Protein changes in Chinese hamster CHO-K1 cells between day 3 and day 7 of bioreactor fed-batch culture

CHO-K1 Chinese hamster ovary cells, the standard host for therapeutic protein production, were grown as fed-batch cultures in 2 L bioreactors and sampled every day. This comparison sets whole-cell lysates from day 7 against those from day 3. Over that interval the culture moves from early growth toward higher density, with feeding and the build-up of metabolites altering the medium.

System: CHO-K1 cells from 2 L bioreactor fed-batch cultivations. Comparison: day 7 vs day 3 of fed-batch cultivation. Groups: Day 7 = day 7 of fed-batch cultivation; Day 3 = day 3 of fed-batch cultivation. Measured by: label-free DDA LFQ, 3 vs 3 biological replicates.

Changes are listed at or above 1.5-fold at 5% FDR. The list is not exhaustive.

Of 852 proteins compared, 54 were higher and 51 lower in “Day 7” than in “Day 3”.

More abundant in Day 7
- I79_007150, Protein Niban [G3H9S0]  3.2x, 3/3 agree
- I79_013489, Citrate synthase [G3HRP3]  2.9x, 3/3 agree
- P4ha1, Prolyl 4-hydroxylase subunit alpha-1 [G3HJ24]  2.8x, 3/3 agree
- I79_019425, Apoptosis-associated speck-like protein containing a CARD [G3I7D8]  2.7x, 3/3 agree
- Pgm2, Phosphoglucomutase-1 [G3GZD2]  2.6x, 3/3 agree
- H671_1g1915, 2-hydroxyacyl-CoA lyase 1 [A0A061IQT8]  2.4x, 3/3 agree
- I79_010044, Leucyl-tRNA synthetase, cytoplasmic [G3HHE4]  2.4x, 3/3 agree
- I79_015192, Methionyl-tRNA synthetase, cytoplasmic [G3HW44]  2.3x, 3/3 agree
- I79_016257, Lysosome-associated membrane glycoprotein 2 [G3HYW4]  2.3x, 2/2 agree
- Impdh1, Inosine-5-monophosphate dehydrogenase [G3GZ89]  2.2x, 3/3 agree
- H671_1g2329, Hydroxyacyl-coenzyme A dehydrogenase [A0A061IP51]  2.1x, 3/3 agree
- Pck2, Phosphoenolpyruvate carboxykinase [G3HDE8]  2.1x, 3/3 agree
- I79_006852, 6-phosphofructokinase [G3H8W5]  2.1x, 3/3 agree
- Psat1, Phosphoserine aminotransferase [G3IKH9]  2.1x, 3/3 agree
- I79_002635, Protein-glutamine gamma-glutamyltransferase 2 [G3GXZ0]  2.1x, 3/3 agree
- H671_2g6290, Aflatoxin B1 aldehyde reductase member 2 [G3HU24]  2.1x, 3/3 agree
- I79_018719, Glutathione S-transferase A4 [G3I5H1]  2.1x, 3/3 agree
- Yars, Tyrosine--tRNA ligase [G3H935]  2x, 3/3 agree
- I79_024459, Cystatin-B [G3IKQ6]  2x, 3/3 agree
- I79_009597, Apolipoprotein A-I-binding protein [G3HG78]  2x, 3/3 agree
- I79_024129, Rho GTPase-activating protein 18 [G3IJU2]  2x, 3/3 agree
- Aars, Alanyl-tRNA synthetase, cytoplasmic [G3IG23]  1.9x, 3/3 agree
- I79_002261, Leukocyte elastase inhibitor A [G3GWX6]  1.9x, 3/3 agree
- I79_007947, Hydroxyacylglutathione hydrolase, mitochondrial [G3HBP3]  1.9x, 3/3 agree
- I79_013996, Aldose 1-epimerase [G3HSZ6]  1.9x, 3/3 agree
- I79_015744, Annexin [G3HXL6]  1.9x, 3/3 agree
- I79_003681, Cathepsin B [G3H0L9]  1.9x, 3/3 agree
- I79_010870, Glycyl-tRNA synthetase [G3HJM2]  1.8x, 3/3 agree
- H671_5g15172, Perilipin [A0A061I2T9]  1.8x, 3/3 agree
- Anxa2, Annexin [G3IG05]  1.8x, 3/3 agree
- I79_003606, Alpha-mannosidase [G3H0F1]  1.8x, 3/3 agree
- Eef1d, Elongation factor 1-delta [G3I5H3]  1.7x, 3/3 agree
- H671_8g19567, Bifunctional methylenetetrahydrofolate dehydrogenase/cyclohydrolase [A0A061HZ57]  1.7x, 3/3 agree
- I79_001795, ADP-sugar pyrophosphatase [G3GVP7]  1.7x, 3/3 agree
- I79_012527, Isoleucyl-tRNA synthetase, cytoplasmic [G3HP24]  1.7x, 3/3 agree
- I79_008547, Proteasome activator complex subunit 2 [G3HDE3]  1.7x, 3/3 agree
- H671_20914, Calpain small subunit 1-like protein [A0A061HYW2]  1.7x, 3/3 agree
- I79_003356, Aspartyl-tRNA synthetase, cytoplasmic [G3GZR1]  1.7x, 3/3 agree
- I79_014170, Lysosomal alpha-glucosidase [G3HTE5]  1.7x, 3/3 agree
- I79_019750, Peroxiredoxin-5, mitochondrial [G3I887]  1.7x, 3/3 agree
- I79_018648, Annexin [G3I5A4]  1.7x, 3/3 agree
- I79_012984, V-type proton ATPase subunit E 1 [G3HQ89]  1.7x, 3/3 agree
- Get3, ATPase Asna1 [G3HCW3]  1.6x, 3/3 agree
- Rnpep, Aminopeptidase B [G3H3H9]  1.6x, 3/3 agree
- I79_002670, Cullin-associated NEDD8-dissociated protein 1 [G3GY17]  1.6x, 3/3 agree
- I79_006118, Alpha-1,4 glucan phosphorylase [G3H6Z4]  1.6x, 3/3 agree
- H671_3g9974, Deoxyhypusine synthase [G3HCV7]  1.6x, 3/3 agree
- I79_012757, 4-trimethylaminobutyraldehyde dehydrogenase [G3HPP2]  1.6x, 3/3 agree
- I79_014328, Galactokinase [G3HTU8]  1.6x, 3/3 agree
- Idh1, Isocitrate dehydrogenase [G3HU51]  1.6x, 3/3 agree
- Farsa, Phenylalanyl-tRNA synthetase alpha chain [G3HCX7]  1.6x, 3/3 agree
- Ugp2, UTP--glucose-1-phosphate uridylyltransferase [G3HDQ1]  1.5x, 3/3 agree
- I79_016735, UBX domain-containing protein 1 [G3I059]  1.5x, 3/3 agree
- I79_005451, Annexin [G3H576]  1.5x, 3/3 agree

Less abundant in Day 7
- I79_006660, Glutathione peroxidase [G3H8G0]  6.3x, 2/2 agree
- I79_008707, H1.2 linker histone, cluster member [G3HDU1]  3x, 3/3 agree
- H671_2g7066, Glyceraldehyde-3-phosphate dehydrogenase [G3HXF7]  2.9x, 2/2 agree
- I79_011418, Zyxin [G3HL33]  2.8x, 2/2 agree
- Kpna2, Importin subunit alpha [G3HCT1]  2.8x, 3/3 agree
- I79_014871, H/ACA ribonucleoprotein complex subunit 4 [G3HV92]  2.8x, 3/3 agree
- I79_020387, Spectrin alpha chain, brain [G3I9X6]  2.4x, 3/3 agree
- Mcm4, DNA helicase [G3I2I1]  2.2x, 3/3 agree
- Fubp1, Far upstream element-binding protein 1 [A0A098KXH1]  2.2x, 3/3 agree
- Gmps, GMP synthase [glutamine-hydrolyzing]-like protein [A0A061ILA0]  2.2x, 3/3 agree
- I79_005851, Glucosidase 2 subunit beta [G3H697]  2.1x, 3/3 agree
- I79_017646, Ribonucleoside-diphosphate reductase subunit M2 [G3I2K8]  2.1x, 2/2 agree
- Mcm2, DNA helicase [G3H7V9]  2.1x, 3/3 agree
- I79_017309, Nucleosome-binding protein 1 [G3I1P6]  2.1x, 3/3 agree
- Hnrnpc, Heterogeneous nuclear ribonucleoprotein C-like 1-like isoform 5 [A0A061IP91]  2x, 3/3 agree
- Csde1, Cold shock domain-containing protein E1-like protein [A0A061IM05]  2x, 3/3 agree
- I79_000383, Importin-5 [G3GS70]  1.9x, 3/3 agree
- Tpm3, Tropomyosin alpha-3 chain [G3HC01]  1.9x, 3/3 agree
- Tbca, Tubulin-specific chaperone A [G3H319]  1.9x, 3/3 agree
- I79_001389, Condensin complex subunit 1 [G3GUM5]  1.9x, 3/3 agree
- Eif3g, Eukaryotic translation initiation factor 3 subunit G [G3H6E1]  1.9x, 3/3 agree
- H671_4g13212, Kinesin-like protein KIF15 [A0A061I2E3]  1.9x, 3/3 agree
- Npm1, Nucleophosmin [G3IBF1]  1.9x, 3/3 agree
- mCG_6739, 40S ribosomal protein S21 [G3HGW7]  1.9x, 3/3 agree
- H671_2g6084, Leucine-rich repeat-containing protein 15 [A0A061IKT9]  1.8x, 3/3 agree
- Txnl1, Thioredoxin-like protein 1 [A0A061ID82]  1.8x, 3/3 agree
- I79_002097, Proteasome maturation protein [G3GWH3]  1.8x, 2/2 agree
- Hnrnpdl, Heterogeneous nuclear ribonucleoprotein D-like [G3I783]  1.8x, 3/3 agree
- I79_022891, Transcription elongation factor spt6 [G3IGH6]  1.8x, 3/3 agree
- I79_015376, Plectin [G3HWJ3]  1.8x, 3/3 agree
- Pir, Pirin-like protein [A0A061HUL9]  1.8x, 3/3 agree
- Metap2, Methionine aminopeptidase 2 [G3HBJ9]  1.8x, 3/3 agree
- Srsf5, Splicing factor, arginine/serine-rich 5 [G3H1N7]  1.7x, 3/3 agree
- Eif4b, Eukaryotic translation initiation factor 4B [G3IH96]  1.7x, 3/3 agree
- H671_4g12888, DNA helicase [A0A061I6D0]  1.7x, 3/3 agree
- I79_001422, Protein C10 [G3GUQ4]  1.7x, 3/3 agree
- I79_008220, Far upstream element-binding protein 2 [G3HCK9]  1.7x, 3/3 agree
- H671_3g8828, Drebrin-like protein [A0A061IEF1]  1.7x, 3/3 agree
- I79_019712, Ubiquitin-associated protein 2 [G3I854]  1.7x, 3/3 agree
- I79_023011, Sjoegren syndrome/scleroderma autoantigen 1 [G3IGT5]  1.7x, 3/3 agree
- I79_017225, DNA helicase [G3I1H0]  1.6x, 3/3 agree
- Sptbn1, Spectrin beta chain, non-erythrocytic 1 [A0A061IQ65]  1.6x, 3/3 agree
- I79_003758, Huntingtin-interacting protein K [G3H0T9]  1.6x, 3/3 agree
- I79_014532, Sushi, von Willebrand factor type A, EGF and pentraxin domain-containing protein 1 [G3HUC4]  1.6x, 3/3 agree
- Crip2, Cysteine-rich protein 2 [G3H3B2]  1.6x, 3/3 agree
- Strap, Serine-threonine kinase receptor-associated protein [G3H9Z4]  1.6x, 3/3 agree
- Rps19, 40S ribosomal protein S19-like protein [A0A061HVT8]  1.6x, 3/3 agree
- Arpp19, cAMP-regulated phosphoprotein 19 [G3GRI8]  1.6x, 3/3 agree
- I79_005005, Proliferating cell nuclear antigen [G3H412]  1.5x, 3/3 agree
- Hn1l, Hematological and neurological expressed 1-like protein [G3HBY2]  1.5x, 3/3 agree
- Pa2g4, Proliferation-associated protein 2G4 [G3HRK0]  1.5x, 3/3 agree

Proteins for DNA replication and mitosis are lower on day 7, among them MCM2, MCM4, ribonucleotide reductase M2, a condensin subunit, KIF15 and linker histone H1.2, consistent with slowing proliferation. Several cytoplasmic aminoacyl-tRNA synthetases are higher, along with phosphoserine aminotransferase, mitochondrial PEPCK and the lysosomal proteins LAMP2 and cathepsin B, a pattern typical of an amino-acid stress response. Time in culture is confounded with changes in nutrients, cell density and waste products, so these differences reflect the whole process rather than any single factor.